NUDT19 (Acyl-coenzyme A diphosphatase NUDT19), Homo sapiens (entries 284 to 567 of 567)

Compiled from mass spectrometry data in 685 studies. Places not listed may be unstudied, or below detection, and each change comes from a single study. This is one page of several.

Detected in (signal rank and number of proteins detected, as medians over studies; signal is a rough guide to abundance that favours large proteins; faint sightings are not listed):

tonsil | no. 2900 of 5000 (1 study)
honeycomb cyst airway | no. 2500 of 3500 (1 study)
A549 cells (Homo sapiens with Human adenovirus C serotype 5) | no. 3100 of 5600 (1 study)
MM6 cells | no. 3200 of 5900 (1 study)
A549 cells (Homo sapiens with Influenza B virus) | no. 3100 of 5300 (1 study)
endothelial cells | no. 2800 of 4300 (1 study)
OVCAR-8 cells | no. 3300 of 6300 (2 studies, 3200 to 3500)
NCI-H1568 cells | no. 3500 of 7200 (1 study)
fibroblasts (Homo sapiens with Human betaherpesvirus 5) | no. 3500 of 6900 (1 study)
right atrial appendage | no. 2600 of 3900 (1 study)
iPSC-derived cardiomyocytes | no. 3300 of 6000 (3 studies, 2000 to 5400)
SNU-C5 cells (Homo sapiens with Escherichia coli) | no. 4000 of 9100 (1 study)
choroid plexus organoids | no. 3400 of 6300 (1 study)
DKFZ-BT40 cells | no. 3200 of 5600 (1 study)
SKM-1 cells | no. 3300 of 6000 (1 study)
OCI-AML3 cells | no. 2800 of 4300 (3 studies, 2700 to 3500)
SK-MEL-2 cells | no. 3400 of 6600 (1 study)
MM.1S cells | no. 3500 of 6900 (4 studies, 1900 to 4800)
KMS-34 cells | no. 2900 of 4700 (1 study)
NB4 cells | no. 3300 of 6000 (1 study)
lung | no. 4200 of 9800 (2 studies, 3800 to 4600)
NIH:OVCAR-3 cells | no. 3000 of 4900 (1 study)
placenta barrier model | no. 3600 of 7000 (1 study)
HEK293T cells (Homo sapiens with Severe acute respiratory syndrome coronavirus 2) | no. 3100 of 5200 (1 study)
GAMG cells | no. 3500 of 6600 (1 study)
MelJuSo cells | no. 3500 of 6700 (1 study)
MD55A3 cells | no. 3800 of 7700 (1 study)
naive T cells | no. 3200 of 5400 (1 study)
A549-ACE2 cells (Homo sapiens with Severe acute respiratory syndrome coronavirus 2) | no. 3200 of 5400 (2 studies, 3000 to 3400)
CaOV3 cells | no. 3100 of 5000 (1 study)
MCF-7 cells | no. 3800 of 7400 (11 studies, middle half 2700 to 4300)
head and neck squamous cell carcinoma tumor | no. 4200 of 9200 (1 study)
dermal fibroblasts | no. 3700 of 7100 (2 studies, 3500 to 3900)
white matter | no. 3600 of 6900 (1 study)
Caco-2 cells (Homo sapiens with Severe acute respiratory syndrome coronavirus 2) | no. 3100 of 5100 (4 studies, 2400 to 4200)
COR-L24 cells | no. 4000 of 8500 (1 study)
intestinal epithelial cell monolayers | no. 3300 of 5500 (1 study)
Huh7 cells | no. 3800 of 7400 (9 studies, middle half 3200 to 4500)
Capan-2 cells | no. 3100 of 4900 (1 study)
SUM159PT cells | no. 3400 of 6000 (4 studies, 2600 to 4200)
EOL-1 cells | no. 3400 of 5900 (1 study)
SIG-M5 cells | no. 3400 of 5800 (1 study)
SNU-C5 cells | no. 4000 of 8000 (1 study)
A549-ACE2 cells (Homo sapiens with Severe acute respiratory syndrome-related coronavirus) | no. 3400 of 5700 (1 study)
ovarian tumor | no. 3800 of 7300 (3 studies, 3600 to 4300)
A549 cells (Homo sapiens with Simian adenovirus Y25 with Severe acute respiratory syndrome coronavirus 2) | no. 3600 of 6400 (1 study)
esophagus | no. 3400 of 5900 (2 studies, 3000 to 3900)
granulosa cells | no. 3000 of 4600 (3 studies, 2000 to 3200)
1321N1 cells | no. 4700 of 11000 (1 study)
OKF6/TERT1 cells | no. 2900 of 4100 (1 study)
A549-ACE2 cells | no. 3300 of 5400 (2 studies, 3200 to 3400)
HPAF-II cells | no. 3200 of 4900 (1 study)
Mono-Mac-6 cells | no. 3500 of 6000 (1 study)
K562 cells | no. 3500 of 6100 (19 studies, middle half 2700 to 3900)
U2OS cells | no. 4200 of 8700 (3 studies, 2900 to 5500)
umbilical vein endothelial cells | no. 3600 of 6200 (2 studies, 3000 to 4100)
retinal pigment epithelium | no. 3800 of 7100 (1 study)
brain microvascular endothelial cells | no. 3300 of 5300 (3 studies, 2600 to 3600)
PLB-985 cells | no. 3500 of 5900 (1 study)
KYSE-270 cells | no. 4200 of 8300 (1 study)
DAOY cells | no. 3500 of 5900 (2 studies, 3100 to 4000)
iPSC-derived astrocytes | no. 3800 of 6900 (2 studies, 3200 to 4500)
HepAD38 cells | no. 3000 of 4400 (1 study)
A375R cells | no. 3500 of 5600 (1 study)
PC-3 cells | no. 4000 of 7500 (5 studies, 2500 to 5700)
H4 cells | no. 3300 of 5100 (1 study)
cervical squamous cell carcinoma cells | no. 3700 of 6300 (1 study)
ES-2 cells | no. 3200 of 4800 (1 study)
SK-OV-3 cells | no. 3300 of 4900 (1 study)
craniopharyngioma | no. 3400 of 5300 (1 study)
HepG2 cells | no. 4000 of 7400 (14 studies, middle half 3300 to 4100)
SD-1 cells | no. 3500 of 5700 (1 study)
RC-K8 cells | no. 4100 of 7800 (1 study)
KURAMOCHI cells | no. 3300 of 5100 (1 study)
iPSC-derived myoblasts | no. 3600 of 5700 (1 study)
kidney tubular epithelial cells | no. 4500 of 9200 (1 study)
pancreatic tumor | no. 4300 of 8200 (2 studies, 4200 to 4400)
iPSC-derived neurons | no. 4200 of 8100 (3 studies, 3400 to 5200)
BT-549 cells | no. 3600 of 5900 (2 studies, 3200 to 4000)
oral squamous cell carcinoma | no. 3200 of 4600 (1 study)
HFFF-TERT fibroblasts (Homo sapiens with Human betaherpesvirus 5) | no. 3700 of 6200 (1 study)
WM239A cells | no. 4000 of 7200 (1 study)
HPAC cells | no. 3700 of 6100 (1 study)
293T cells (Homo sapiens with Severe acute respiratory syndrome coronavirus 2) | no. 4200 of 7600 (1 study)
OCI-AML2 cells | no. 3500 of 5200 (2 studies, 2800 to 4100)
HUVEC | no. 4500 of 8900 (2 studies, 3900 to 5100)
mesenchymal stem cells | no. 4000 of 6800 (1 study)
articular chondrocytes | no. 4100 of 7200 (1 study)
Huh7 cells (Homo sapiens with SARS coronavirus) | no. 3900 of 6500 (1 study)
Huh7 cells (Homo sapiens with Severe acute respiratory syndrome coronavirus 2) | no. 4200 of 7600 (1 study)
Merkel cell carcinoma xenograft tumor (Homo sapiens with Mus musculus) | no. 5000 of 11000 (1 study)
cerebral cortex | no. 3800 of 6100 (2 studies, 3100 to 4500)
Ishikawa cells | no. 4000 of 6800 (1 study)
LGG275 astrocytoma cells | no. 3600 of 5300 (1 study)
cultured breast cell line | no. 4100 of 6900 (1 study)
HMC3 cells | no. 4500 of 8100 (2 studies, 4000 to 5000)
low-grade serous ovarian carcinoma cell lines | no. 3700 of 5500 (1 study)
HAP1 cells | no. 4300 of 7200 (7 studies, 2500 to 5100)
vertebra | no. 3800 of 5700 (1 study)
ARPE-19 cells | no. 4600 of 8300 (1 study)
PL-21 cells | no. 3900 of 5700 (1 study)
SEM cells | no. 4600 of 8100 (1 study)
MAST109 cells | no. 4800 of 8700 (1 study)
ME-1 cells | no. 3900 of 5800 (1 study)
neural progenitor cells | no. 3900 of 5700 (1 study)
DKFZ-BT66 cells | no. 3900 of 5700 (1 study)
midbrain organoids | no. 4100 of 6300 (1 study)
SW1990 cells | no. 4400 of 7000 (1 study)
induced hepatocytes | no. 4000 of 5900 (1 study)
fibroblasts | no. 4400 of 7200 (2 studies, 4300 to 4600)
telencephalic organoids | no. 4100 of 5900 (1 study)
CD34+ hematopoietic stem/progenitor cells | no. 4400 of 7000 (1 study)
iPSC-derived retinal pigment epithelium | no. 4600 of 7600 (1 study)
Jurkat cells | no. 4700 of 7500 (2 studies, 4600 to 4700)
breast | no. 4600 of 7300 (1 study)
OCI-Ly1 cells | no. 4800 of 7900 (1 study)
pericytes | no. 4400 of 6500 (1 study)
osteosarcoma cells | no. 4600 of 7100 (1 study)
MEL202 R625G-DEG cells | no. 4900 of 7900 (1 study)
Huh7 cells (Homo sapiens with MERS coronavirus) | no. 4600 of 6900 (1 study)
T47D cells | no. 4600 of 6900 (1 study)
induced pluripotent stem cells | no. 5000 of 8000 (2 studies, 5000 to 5100)
induced neurons | no. 5000 of 7800 (2 studies, 3600 to 6500)
embryonic stem cells | no. 4800 of 7200 (1 study)
Mast97 cells | no. 5300 of 8700 (1 study)
mammary xenograft tumor (Homo sapiens with Mus musculus) | no. 5200 of 8100 (1 study)
giant cell tumor of bone cells | no. 4800 of 7000 (1 study)
MFM223 and MDA-MB-231 cells | no. 4800 of 6900 (1 study)
HT-1080 cells | no. 5500 of 8900 (1 study)
NALM-6 cells | no. 5400 of 8100 (1 study)
lentoid bodies | no. 5600 of 8700 (1 study)
foreskin fibroblasts | no. 5700 of 9000 (1 study)
embryoid bodies | no. 5800 of 9000 (1 study)
iPSC-derived dopaminergic neurons | no. 5800 of 8800 (1 study)

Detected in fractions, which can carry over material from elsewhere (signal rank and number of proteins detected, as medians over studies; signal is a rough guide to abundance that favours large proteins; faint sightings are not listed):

K562 cells, mitochondria | no. 360 of 3100 (1 study)
HEK293 cells, mitochondria | no. 400 of 2900 (7 studies, 290 to 620)
MOLM-13 cells, mitochondria | no. 440 of 2100 (1 study)
PC-3 cells, extracellular vesicles | no. 660 of 3600 (1 study)
cerebral cortex, sarkosyl-insoluble fraction | no. 520 of 1800 (1 study)
SH-SY5Y cells, mitochondria | no. 660 of 3000 (1 study)
MIA PaCa-2 cells, soluble fraction | no. 570 of 2000 (1 study)
K562 cells, mitochondria soluble fraction | no. 600 of 2200 (1 study)
glioblastoma cells, mitochondria-associated membranes | no. 1100 of 7500 (1 study)
H1299 cells, nuclear inclusions | no. 760 of 3300 (1 study)
MDA-MB-231 cells, membranes | no. 860 of 4300 (1 study)
HEK293T cells, mitochondria | no. 700 of 2800 (3 studies, 540 to 760)
HEK293 cells, soluble fraction | no. 1000 of 4300 (1 study)
HCT116 cells, nucleus | no. 1100 of 4700 (1 study)
retinal pigment epithelium, mitochondria-enriched fraction | no. 1100 of 4100 (1 study)
HEK293T cells, microsomes | no. 1500 of 5600 (1 study)
angular gyrus, sarkosyl-insoluble fraction | no. 1800 of 7500 (1 study)
LAPC-4 cells, extracellular vesicles | no. 1600 of 5600 (1 study)
engineered vascular tissue, ECM-enriched extract (guanidine) | no. 2200 of 7800 (1 study)
engineered vascular tissue, soluble extract | no. 2400 of 8100 (1 study)

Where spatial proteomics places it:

mitochondrion (UniProt gives peroxisome) | NCI-H1975 cells, MRC-5 cells, fibroblasts, U2OS cells, liver, HEK293 cells, A549 cells

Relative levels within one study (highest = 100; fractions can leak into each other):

HCC1954 cells 100, HCC1187 cells 97, HCC1569 cells 83, HCC1937 cells 66, down to HCC70 cells 41
HCC1599 cells 100, SUM185PE cells 59, HCC1937 cells 40, MDA-MB-231 cells 36, down to BT-549 cells 25
RKO cells 100, HT-29 cells 26, induced pluripotent stem cells 11
HL-60 cells 100, SET-2 cells 88, Kasumi-1 cells 82, U-937 cells 81, down to OCI-AML2 cells 28
ALL-PO cells 100, HPB-ALL cells 88, MN-60 cells 67, NALM-16 cells 63, down to CCRF-HSB-2 cells 11
SU.86.86 cells 100, TT cells 58, COR-L24 cells 33, KYSE-270 cells 26
SK-N-AS cells 100, CAL-33 cells 71, HEK293T cells 52, Jurkat cells 4
pelvis 100, vertebra 52, skull 38
PLC/PRF/5 cells 100, HuH-1 cells 82, SNU-182 cells 67, SNU-387 cells 43, down to HLE cells 11
SK-MEL-147 cells 100, K562 cells 89, NCI-H2030 cells 86, A431 cells 74, down to NCI-H1975 cells 8
MIA PaCa-2 cells 100, Panc 10.05 cells 42, PANC-1 cells 36, AsPC-1 cells 30, down to SW1990 cells 17
LNCaP cells 100, RKO cells 25, HEK293 cells 14, GAMG cells 9, down to Jurkat cells 1
PLC/PRF/5 cells 100, HuH-1 cells 83, SNU-182 cells 67, SNU-387 cells 43, down to PH5CH-LTm cells 6
OVSAHO cells 100, CaOV3 cells 61, NIH:OVCAR-3 cells 58, JHOC-5 cells 50, down to IGROV1 cells 34
MOLM-16 cells 100, K562 cells 38, NOMO-1 cells 23
fractions of MDA-MB-231 cells: motile vesicles 100, blebbisomes 45, large extracellular vesicles 19, small extracellular vesicles 2

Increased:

human 22Rv1 prostate cancer cells vs human RWPE-1 benign prostate epithelial cells; 22Rv1 prostate cancer cells vs benign RWPE-1 cells, both in MEM: 1.6x (n=3)
human A375 melanoma cells; vemurafenib (24 h) vs untreated: 1.6x (n=3)
human A549 cells; PR8 virus with NS1 F103/M106 infection vs mock: 1.6x (n=6)
adrenal gland tissue from children; adrenocortical tumour vs normal adrenal tissue: 1.6x (n=32)
10-week cortical organoids differentiated from human induced pluripotent stem cells vs human induced pluripotent stem cells (UCLiOO017-A-1 line); cortical organoids (IDMA medium) vs undifferentiated iPSCs: quantified only in IDMA organoid (n=3)
10-week cortical organoids differentiated from human induced pluripotent stem cells vs human induced pluripotent stem cells (UCLiOO017-A-1 line); cortical organoids (BrainPhys medium) vs undifferentiated iPSCs: quantified only in BrainPhys organoid (n=3)
cultured human cells; STM METTL3 inhibitor vs DMSO: 1.5x (n=4)
adipocytes differentiated in culture from stromal vascular fraction cells of human subcutaneous adipose tissue; rosiglitazone vs solvent control: 1.8x (n=7)
embryoid bodies differentiated from human H9 embryonic stem cells vs human H9 embryonic stem cells; embryoid body differentiation vs undifferentiated stem cells: 1.4x (n=3)
embryoid bodies differentiated from human HS980 embryonic stem cells vs human HS980 embryonic stem cells; embryoid body differentiation vs undifferentiated stem cells: 1.4x (n=3)
laser-microdissected epithelial cells from human fallopian tube lesions and high-grade serous carcinoma; invasive carcinoma vs FOXJ1-negative epithelium: 2.1x (n=6)
human HEK293 wild-type cells; hypoxia (1% O2, 1 week) vs normoxia (21% O2): 1.9x (n=3)
human HFF-1 foreskin fibroblasts; HCMV infection (48 h) vs mock, in wild-type cells: 1.5x (n=4)
human HFF-1 foreskin fibroblasts; HCMV infection (72 h) vs mock, in wild-type cells: 1.8x (n=4)
human HFF-1 foreskin fibroblasts; HCMV infection (48 h) vs mock, in ZAP knockout cells: 1.5x (n=4)
human HFF-1 foreskin fibroblasts; HCMV infection (72 h) vs mock, in ZAP knockout cells: 1.8x (n=4)
human HFFF-TERT fibroblasts; MG132 (from 2 h after infection) vs no MG132, in vaccinia virus infection at 12 h: 1.3x (n=3)
human HMC3 microglial cells; narciclasine (24 h) vs DMSO: 1.9x (n=3)
NP-40-insoluble fraction of human IMR90 lung fibroblasts; replicative senescent vs proliferative: 1.5x (n=4)
NP-40-insoluble fraction of human IMR90 lung fibroblasts; replicative senescent vs proliferative, both ATP-supplemented: 1.6x (n=4)
induced hepatocytes differentiated from human iPSCs in culture vs human induced pluripotent stem cells; induced hepatocytes vs iPSCs, both control: 2.9x (n=5)
H9 human embryonic stem cells differentiating into induced neurons by NGN2 induction; day 1 vs day 0 of neuronal differentiation: 1.6x (n=2)
H9 human embryonic stem cells differentiating into induced neurons by NGN2 induction; day 2 vs day 0 of neuronal differentiation: 2.1x (n=2)
H9 human embryonic stem cells differentiating into induced neurons by NGN2 induction; day 4 vs day 0 of neuronal differentiation: 2.7x (n=2)
H9 human embryonic stem cells differentiating into induced neurons by NGN2 induction; day 6 vs day 0 of neuronal differentiation: 3.4x (n=2); this study has 3 more such comparisons
human iPSC-derived cells carrying doxycycline-inducible NGN2, cultured feeder-free; day 7 of neuronal induction vs undifferentiated iPSCs: 2.7x (n=3)
human iPSC-derived cells carrying doxycycline-inducible NGN2, cultured feeder-free; day 14 of neuronal induction vs undifferentiated iPSCs: 2.9x (n=3)
human iPSC-derived cardiomyocytes; day 60 vs day 5 of maturation, wild type: 7.7x (n=3)
human iPSC-derived cardiomyocytes; day 60 vs day 5 of maturation, cTnC D65A mutant: 5.4x (n=3)
human induced pluripotent stem cells differentiated into keratinocytes in culture; day 17 of differentiation vs day 0: 6.3x (n=5)
human KOLF2.1J iPSCs differentiated into neurons in culture; day 10 of neuronal differentiation vs undifferentiated iPSCs: 2.9x (n=5)
human KOLF2.1J iPSCs differentiated into neurons in culture; day 14 of neuronal differentiation vs undifferentiated iPSCs: 3x (n=5)
human KOLF2.1J iPSCs differentiated into neurons in culture; day 21 of neuronal differentiation vs undifferentiated iPSCs: 3.6x (n=5)
human KOLF2.1J iPSCs differentiated into neurons in culture; day 28 of neuronal differentiation vs undifferentiated iPSCs: 2.9x (n=5)
human Ff-I01 iPSCs differentiated into hepatocyte-like cells in 2D culture; day 4 of differentiation vs day 0 iPSCs: 2.7x (n=2)
human Ff-I01 iPSCs differentiated into hepatocyte-like cells in 2D culture; day 7 of differentiation vs day 0 iPSCs: 2.7x (n=3)
human Ff-I01 iPSCs differentiated into hepatocyte-like cells in 2D culture; day 9 of differentiation vs day 0 iPSCs: 2x (n=3)
human Ff-I01 iPSCs differentiated into hepatocyte-like cells in 2D culture; day 11 of differentiation vs day 0 iPSCs: 2.1x (n=3); this study has 3 more such comparisons
human jejunal enteroids derived from adult stem cells; apical-out suspension culture vs Matrigel culture, both in differentiation medium for 6 days: 2x (n=4)
immortalized human KM155C25 skeletal muscle satellite cells; differentiation day 3 (72 h) vs proliferating myoblasts (day -1): 1.4x (n=3)
immortalized human KM155C25 skeletal muscle satellite cells; differentiation day 4 (96 h) vs proliferating myoblasts (day -1): 1.5x (n=3)
liver tissue from patients with hepatocellular carcinoma; hepatocellular carcinoma tumor vs adjacent non-tumor tissue: 2.5x (n=124)
immune cell-depleted cell pellets (tumor, hepatocyte and stromal cells) from liver tissue of patients with hepatocellular carcinoma; hepatocellular carcinoma tumor vs adjacent non-tumorous liver: 3.6x (n=29)
human LNCaP prostate cancer cells grown in 2D culture; apalutamide-resistant vs parental: 2x (n=3)
human LNCaP prostate cancer cells grown as 3D organoids in matrix; apalutamide-resistant vs parental: 1.9x (n=4)
human LNCaP prostate cancer cells vs human RWPE-1 benign prostate epithelial cells; LNCaP prostate cancer cells vs benign RWPE-1 cells, both in MEM: 4x (n=3)
human MCF7 breast cancer cells; tamoxifen-resistant (TAMR) vs parental, both serum-starved and unstimulated: 1.6x (n=3)
human MCF7 breast cancer cells; tamoxifen-resistant (TAMR) cells with 4-hydroxytamoxifen vs parental cells in normal medium: 1.6x (n=3)
human MDA-MB-231 breast cancer cells; palbociclib (7 days) vs DMSO, in serum-containing medium: 1.5x (n=2)
human MDA-MB-231 breast cancer cells; palbociclib (7 days) vs DMSO, serum-free medium for the last 24 h: 1.6x (n=3)
human MM.1S multiple myeloma cells; E14 (1 µM, 18 h) vs DMSO: 1.8x (n=4)
hSYN1::dTomato-positive cells FACS-sorted from telencephalic organoids grown from human H9 dual reporter stem cells; day 120 vs day 40 in hSYN1::dTomato+ neurons: 1.4x (n=3)
human OMM2.5 uveal melanoma cells expressing Cas9 with a doxycycline-inducible CDS2 sgRNA; doxycycline-induced CDS2 knockout vs DMSO vehicle: 1.5x (n=3)
human PaTu-8902 pancreatic cancer cells; 500 nM brequinar (7 days) vs DMSO: 1.4x (n=3)
human PaTu-8902 pancreatic cancer cells; 5 uM brequinar (7 days) vs DMSO: 1.5x (n=3)
human PaTu-8988T pancreatic cancer cells; 5 uM brequinar (24 h) vs DMSO: 1.3x (n=3)
human ReNcell neural stem cells differentiated into neurons; day 8 vs day 0 of neuronal induction, 2D culture: 1.7x (n=2)
human ReNcell neural stem cells differentiated into neurons; day 18 vs day 0 of neuronal induction, 2D culture: 1.4x (n=2)
human ReNcell neural stem cells differentiated into neurons; day 18 vs day 0 of neuronal induction, 3D culture: 1.4x (n=2)
right ventricular myocardium of human hearts; HFrEF without right ventricular dysfunction vs non-failing donor hearts: 1.7x (n=10)
vastus lateralis skeletal muscle of adult men; long-term endurance training vs untrained, in men: 1.3x (n=9)
full-thickness skin biopsies from leg wounds of healthy older adults; 2 days after wounding vs 1 day after wounding: 2.1x (n=14)
full-thickness skin biopsies from leg wounds of healthy older adults; 7 days after wounding vs 1 day after wounding: 1.5x (n=14)
human SW620 colorectal cancer cells; oxaliplatin vs untreated, both with OGT knockdown: 8.5x (n=3)
PMA-differentiated human THP-1 macrophages vs human THP-1 cells; PMA-differentiated M0 macrophages vs undifferentiated THP-1 monocytes: 1.7x (n=3)
human U251 glioblastoma cells under continuous temozolomide treatment; temozolomide for 6 days vs untreated: 1.7x (n=5)
human VL-17A cells (HepG2 derivative overexpressing alcohol dehydrogenase and CYP2E1); 100 mM ethanol for 48 h vs untreated: 1.8x (n=5)
human WaGa Merkel cell carcinoma cells; TA shRNA knockdown vs wild type (10 days): 1.9x (n=3)

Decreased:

human stem cell-derived lung alveolar type II epithelial cells; nsp15 K290A EndoU mutant vs wild-type SARS-CoV-2 (72 h): 1.5x (n=3)
primary human brain astrocytes cultured from healthy cortical tissue; SARS-CoV-2 infection vs mock: 1.3x (n=3)
human BT-549 breast cancer cells vs human MCF-10A breast epithelial cells; BT-549 triple-negative breast cancer cells vs non-tumorigenic MCF-10A cells: 3.9x (n=9)
human BxPC-3 pancreatic ductal adenocarcinoma cells; RS-35d (20 µM, 24 h) vs DMSO vehicle: 2.8x (n=3)
human C3A hepatocellular carcinoma cells; 3D culture vs 2D culture: 1.7x (n=3)
human gingival fibroblasts cultured in vitro; HSV-1 infection 36 h vs 0 h: 1.5x (n=3)
human gingival fibroblasts cultured in vitro; HSV-1 infection 48 h vs 0 h: 1.7x (n=3)
human gingival fibroblasts cultured in vitro; HSV-1 infection 72 h vs 0 h: 1.6x (n=3)
patient-derived GNS166 glioma stem cells cultured as adherent neural stem cell cultures; 5 µM FRB44 vs untreated: 1.8x (n=4)
patient-derived GNS166 glioma stem cells cultured as adherent neural stem cell cultures; 5 µM FRB56 vs untreated: 1.7x (n=4)
human H1688 small cell lung cancer cells stably expressing ZsGreen; ADAM12S overexpression vs ZsGreen control: 2.2x (n=3)
human HEK293 cells; COX6B1 knockout vs wild type: 1.7x (n=3)
human HEK293 cells; ATP5F1B knockout vs wild type: 1.6x (n=3)
human HT-1080 fibrosarcoma cells; elesclomol with CuCl2 vs vehicle (DMSO): 1.5x (n=3)
human induced pluripotent stem cells 201B7 vs human dermal fibroblasts HDF1388 in culture; iPSC 201B7 vs parental dermal fibroblasts: 7.6x (n=3)
human K029A melanoma cells; chronic BRAF-inhibitor resistant vs parental, both DMSO-treated: 1.5x (n=3)
human MCF-7 breast cancer cells; FGF2 (24 h) vs control: 1.6x (n=3)
human MDA-MB-231 breast cancer cells vs human MCF-10A breast epithelial cells; MDA-MB-231 triple-negative breast cancer cells vs non-tumorigenic MCF-10A cells: 4.6x (n=9)
human OCI-Ly18 diffuse large B cell lymphoma cells; EZH2 inhibitor vs DMSO: 1.6x (n=4)
human pancreatic ductal adenocarcinoma cells; JWJ-01-306 (5 days) vs DMSO: 1.6x (n=3)
human PC3 prostate cancer cells vs human RWPE-1 benign prostate epithelial cells; PC3 prostate cancer cells vs benign RWPE-1 cells, both in MEM: 2.3x (n=3)
human RD embryonal rhabdomyosarcoma cells; STAU1 knockdown vs control: 1.7x (n=3)
human RPE1 cells arrested in G1 with palbociclib; palbociclib alone (enlarged) vs palbociclib plus Torin1 for 6 days: 1.3x (n=3)

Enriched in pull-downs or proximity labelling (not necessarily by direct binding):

anti-FLAG pull-downs from human BT-12 atypical teratoid rhabdoid tumor cells; 3xFLAG-AMBRA1 pull-down vs 3xFLAG alone: 3.3x (n=5)
anti-FLAG pull-downs from human BT-16 atypical teratoid rhabdoid tumor cells; 3xFLAG-AMBRA1 pull-down vs 3xFLAG alone, both with pevonedistat: 2.9x (n=5)
streptavidin pull-downs of BioID-labelled proteins from human Flp-In T-REx 293 cells; PIH1D1 BioID vs EGFP BioID, with FBS: 13x (n=3)
streptavidin pull-downs of BioID-labelled proteins from human Flp-In T-REx 293 cells; PIH1D1 BioID vs EGFP BioID, starvation: 6x (n=3)
streptavidin pull-downs of BioID-labelled proteins from human Flp-In T-REx 293 cells; RPAP3 BioID vs EGFP BioID, with FBS: 2.6x (n=3)
streptavidin pull-downs of BioID-labelled proteins from human Flp-In T-REx 293 cells; UXT BioID vs EGFP BioID, with FBS: 3.3x (n=3)
streptavidin pull-downs of BioID-labelled proteins from human Flp-In T-REx 293 cells; UXT BioID vs EGFP BioID, starvation: 2.6x (n=3)
immunoprecipitates from DSP-crosslinked human HCT116 cells; anti-Protrudin immunoprecipitation vs no-antibody control: 5.8x (n=3)
anti-Strep pull-downs from human HEK293 Flp-In T-REx cells inducibly expressing SH-tagged bait; SH-SZT2 pull-down (starved) vs SH-GFP pull-down: quantified only in SZT2 starved (n=6)
streptavidin pull-downs of biotin-labelled proteins from human HEK293 cells expressing mitochondrial matrix-targeted APEX2; MTS-APEX2 labelling pull-down vs negative control: 8.1x (n=3)
anti-GFP pull-downs from human HEK293 cells; GFP-NRBP1 pull-down vs wild-type cells (no GFP), untreated: 2.1x (n=5, technical repeats)
streptavidin pull-downs from human HEK293T (Flp-In T-REx 293) cells with tetracycline-induced expression of the biotin ligase BirA*, grown with biotin; PSMC2-BirA* pull-down vs BirA* alone: 7.7x (n=4)

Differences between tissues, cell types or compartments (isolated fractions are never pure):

archival FFPE triple-negative breast cancer tissue, laser-microdissected cellular neighborhoods; immune-enriched vs tumor-enriched cellular neighborhood: 2.3x lower (n=4)
Homo sapiens CD4+ T cells; membrane/organelle fraction vs cytosol, resting cells: 3.8x higher (n=3)
Homo sapiens cultured cells; nucleus vs cytoplasm in mock-infected cells: 11x lower (n=4)
Homo sapiens; HCT116 vs HCT15 cells, both with BSA vehicle: 2x lower (n=6)
Homo sapiens; HepG2 cells vs PH5CH hepatocytes: 1.9x higher (n=3)
Homo sapiens; hiPS cells vs HEK293 cells, both carrying inducible KRAB-dCas9: 17x lower (n=3)
Homo sapiens; KURAMOCHI vs OVSAHO cells: 2.1x lower (n=6)
extracellular vesicles from human MDA-MB-231 breast cancer cells; MoVes vs small EVs: 53x higher (n=3)
Homo sapiens; RKO cells vs iPSCs: 8.4x higher (n=3)
Homo sapiens; skull vs pelvis: 2.6x lower (n=15)